Mus musculus Rab27b (Ras-related protein Rab-27B)

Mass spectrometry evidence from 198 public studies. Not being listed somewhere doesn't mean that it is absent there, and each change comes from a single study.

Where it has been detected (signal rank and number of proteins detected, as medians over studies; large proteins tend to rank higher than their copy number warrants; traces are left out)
* peritoneal mast cells	#120 of 4700 (1 study)
* mast cells	#250 of 6600 (1 study)
* liver-recruited macrophages	#520 of 4600 (1 study)
* gastric epithelial cells	#540 of 4400 (1 study)
* MII oocytes	#580 of 4200 (2 studies, 310 to 850)
* submandibular gland	#580 of 3900 (1 study)
* Paneth cells (Mus musculus with Salmonella enterica)	#830 of 4600 (1 study)
* Paneth cells	#860 of 4600 (1 study)
* stomach	#1200 of 7700 (3 studies, 850 to 1500)
* KP-1 cells	#840 of 3600 (1 study)
* KPK cells	#840 of 3700 (1 study)
* alveolar type 2 cells	#860 of 3700 (1 study)
* pancreatic cancer organoids	#1000 of 5100 (1 study)
* sublingual gland	#960 of 3900 (1 study)
* T cells	#1400 of 7400 (1 study)
* pancreatic cancer cells	#1400 of 7100 (1 study)
* pancreas	#1200 of 4800 (4 studies, 500 to 1900)
* nucleus accumbens	#1100 of 3400 (2 studies, 700 to 1400)
* hypothalamus	#1500 of 6200 (6 studies, 1300 to 3300)
* saliva	#1000 of 2700 (1 study)
* blood plasma	#640 of 960 (1 study)
* nucleus pulposus	#1400 of 4300 (1 study)
* lacrimal gland	#820 of 1500 (1 study)
* colon epithelial cells	#1700 of 5800 (4 studies, 1500 to 2300)
* bone marrow	#1900 of 7600 (2 studies, 1400 to 2400)
* ventral tegmental area	#1300 of 3200 (1 study)
* spleen	#2100 of 7500 (9 studies, middle half 1700 to 3000)
* large intestine	#2100 of 7300 (1 study)
* intestinal epithelial cells	#2100 of 7300 (1 study)
* colon epithelium (Mus musculus with Citrobacter rodentium)	#2000 of 6300 (1 study)
* distal colon	#2000 of 6000 (1 study)
* paw skin	#2200 of 6900 (2 studies, 2000 to 2400)
* cortex	#2200 of 6700 (1 study)
* proximal colon	#2100 of 5900 (1 study)
* peritoneal exudate cells	#1900 of 4700 (1 study)
* thoracic aorta	#2500 of 7900 (1 study)
* blood basophils	#1800 of 3700 (1 study)
* frontal cortex	#2200 of 5400 (2 studies, 1800 to 2700)
* olfactory bulb	#2100 of 4800 (2 studies, 1200 to 3100)
* back skin	#1800 of 3600 (1 study)
* splenic red pulp macrophages	#2500 of 6400 (1 study)
* dentate gyrus	#2200 of 4700 (1 study)
* thalamus	#3100 of 8800 (1 study)
* lung	#2600 of 6000 (12 studies, middle half 1700 to 2900)
* thymus	#3000 of 8000 (1 study)
* brain	#2600 of 6000 (27 studies, middle half 2300 to 3100)
* hippocampus	#2500 of 5200 (25 studies, middle half 2000 to 2700)
* ileum	#2700 of 6100 (1 study)
* heart	#2300 of 4200 (4 studies, 1600 to 3200)
* C2C12 cells	#3100 of 7200 (1 study)
* MEF cells	#2600 of 5100 (1 study)
* aorta	#2400 of 4400 (3 studies, 1700 to 2900)
* small intestine epithelium	#2500 of 4900 (1 study)
* prefrontal cortex	#2700 of 5600 (4 studies, 2400 to 2900)
* circle of Willis	#2300 of 4000 (1 study)
* cerebral cortex	#3000 of 6600 (7 studies, 1700 to 4200)
* colon	#2600 of 4800 (7 studies, 1300 to 4100)
* striatum	#2900 of 6100 (6 studies, 2200 to 3500)
* midbrain	#2700 of 5100 (1 study)
* forearm bone	#3000 of 6400 (1 study)
* forepaw	#2200 of 3500 (1 study)
* intestine	#3400 of 7800 (2 studies, 3300 to 3600)
* tendon	#2400 of 3600 (1 study)
* intestinal organoids	#2900 of 5300 (2 studies, 2100 to 3700)
* femur	#3100 of 6200 (1 study)
* astrocytes	#3100 of 6200 (1 study)
* retina	#3000 of 5400 (6 studies, 2800 to 4700)
* neural retina	#3300 of 6200 (2 studies, 3000 to 3600)
* iKras PDAC cells	#3000 of 5100 (1 study)
* colon (Mus musculus with Citrobacter rodentium)	#3000 of 4700 (1 study)
* microglia	#3800 of 7300 (2 studies, 3300 to 4300)
* tenocytes	#3500 of 6200 (1 study)
* calvaria	#3100 of 4600 (1 study)
* right atrium	#3500 of 5500 (2 studies, 3200 to 3700)
* pelvis	#3800 of 6100 (1 study)
* ovary	#4300 of 7900 (1 study)
* embryonic fibroblasts	#4300 of 7500 (4 studies, 4200 to 4900)
* cerebellum	#3900 of 6000 (3 studies, 3800 to 4000)
* kidney tubules	#4100 of 6600 (1 study)
* bone marrow inflammatory monocytes	#4200 of 6700 (1 study)
* kidney	#4500 of 7400 (6 studies, 2500 to 5900)
* small cell lung cancer cells	#4000 of 5700 (1 study)
* forebrain	#4600 of 7600 (1 study)
* hippocampal neurons	#4800 of 8000 (1 study)
* liver	#5200 of 8900 (3 studies, 3800 to 6600)
* ML-1 cells	#4800 of 7000 (1 study)
* CD4+ T cells	#5000 of 7200 (2 studies, 4900 to 5100)
* hippocampal graft (Homo sapiens with Mus musculus)	#5200 of 7600 (1 study)
* cortical neurons	#5700 of 8600 (1 study)

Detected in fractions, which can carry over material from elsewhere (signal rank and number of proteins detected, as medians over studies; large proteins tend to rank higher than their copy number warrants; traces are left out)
* blood plasma, extracellular vesicles	#170 of 670 (1 study)
* urinary bladder, integral membranes	#410 of 1800 (1 study)
* heart, mitochondria	#440 of 2000 (1 study)
* spleen, integral membranes	#550 of 2200 (1 study)
* brain endothelial cells, extracellular vesicles	#1400 of 4900 (1 study)
* small intestinal epithelial cells, membranes	#1700 of 6400 (1 study)
* hippocampus, synaptosomes	#1700 of 6600 (2 studies, 1400 to 2100)

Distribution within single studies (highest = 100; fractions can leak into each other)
* lung 100, spleen 6
* late 2-cell embryo 100, MII oocytes 86, 4-cell embryo 85, late 1-cell embryo 85, down to blastocyst 28
* brain 100, kidney 40, liver 28
* stomach 100, spleen 47, bone marrow 43, lung 38, down to subcutaneous white adipose tissue 7
* dorsal spinal cord 100, paw skin 86, dorsal root ganglion 13
* tectum 100, septum 82, striatum 73, hippocampus 49, down to cerebellum 24
* fractions of 4T1 cells: small extracellular vesicles 100, large extracellular vesicles 94, 2800 g pellet 73, blebbisomes 42, down to motile vesicles 32

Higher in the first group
* 4 weeks vs 1 week of age — brain of C57BL/6J mice — 1.9× (n=9)
* Ant2 knockout vs wild type — CD8 T cells from spleen of mice — quantified only in Ant2 knockout (n=5)
* oxaliplatin (50 uM, 48 h) vs vehicle — cultured dorsal root ganglion explants of adult wild-type mice — 1.6× (n=4)
* hepatocyte-specific Atg7 knockout vs control — cytoplasmic fraction of livers from 3-month-old C57BL/6 mice — 5.8×
* hepatocyte Atg7 knockout with p62 S351A vs control — cytoplasmic fraction of livers from 3-month-old C57BL/6 mice — 6.2×
* imiquimod with vehicle gel vs vehicle gel only — back skin of adult mice — 1.7× (n=6)
* 4 weeks vs 1 week of age — spleen of C57BL/6J mice — 1.8× (n=10)
* hypoxia vs normoxia, wild type — murine T cells — 1.5× (n=4)

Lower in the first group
* GATA-2 -77 enhancer mutant vs wild type — FACS-sorted blood progenitor cells from mice — 4.9× (n=3)
* Usp30 knockout vs wild type, IL-2 maintained — in vitro activated cytotoxic T lymphocytes from mouse, maintained in IL-2 — 1.5× (n=4)
* heterozygous Chchd10 mutant knock-in vs wild type — heart tissue of mice — 1.5× (n=4)
* wild-type Citrobacter rodentium infection vs uninfected — intestinal epithelial cells isolated from the colon of mice — 1.5× (n=2)
* Slc6a6 (TauT) knockout vs wild type — Lin-negative leukemia stem cells sorted from spleens of leukemic mice — 1.8× (n=5)
* hepatocyte Tsc1 knockout with RagA GTP vs wild type — livers of adult female mice after 24 h fasting — 1.5× (n=4)
* bleomycin-induced fibrosis at day 28 vs healthy day 0 — lung tissue of mice — 1.5× (n=4)
* bleomycin (21 days) vs PBS, in wild type — lung of adult C57BL/6J mice — 1.3× (n=3)
* smooth muscle-specific LRP1 knockout vs wild type — superior mesenteric artery of 14-week-old mice — 2× (n=4)

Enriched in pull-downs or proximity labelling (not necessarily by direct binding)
* FZD4-BioID pull-down vs GFP-BioID pull-down — streptavidin pull-downs of V5-FZD4-BioID from mouse bEnd.3 brain endothelial cells vs streptavidin pull-downs of GFP-BioID from mouse bEnd.3 brain endothelial cells — quantified only in FZD4 bait (n=2)
* FLAG-Egr1-uORF pull-down vs NIF control pull-down, without cLTP — anti-FLAG pull-downs from cultured mouse primary neurons — 5.6× (n=3)
* FLAG-Egr1-uORF pull-down vs NIF control pull-down, with 1 h cLTP — anti-FLAG pull-downs from cultured mouse primary neurons — 3.6× (n=3)

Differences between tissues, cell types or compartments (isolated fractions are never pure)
* MoVes vs small EVs — extracellular vesicles from mouse 4T1 breast cancer cells — 2.8× lower (n=3)
* MoVes vs large EVs — extracellular vesicles from mouse 4T1 breast cancer cells — 3.5× lower (n=3)
* cerebellum vs frontal cortex — Mus musculus — 2.1× lower (n=8)
* dorsal spinal cord vs dorsal root ganglia — Mus musculus — 7.8× higher (n=6)
* kidney vs brain — Mus musculus — 2.5× lower (n=2)
* liver vs brain — Mus musculus — 3.6× lower (n=2)
* lung vs liver, ZT7 — Mus musculus nuclear extract — quantified only in Lung ZT7 (n=3)
* lung vs liver, ZT10 — Mus musculus nuclear extract — quantified only in Lung ZT10 (n=3)
* sorted mast cells vs total peritoneal exudate cells — Mus musculus — 23× higher (n=6)
* pDC vs cDC1 — Mus musculus — 2.6× lower (n=4)
* pDC vs cDC2 — Mus musculus — 1.9× lower (n=4)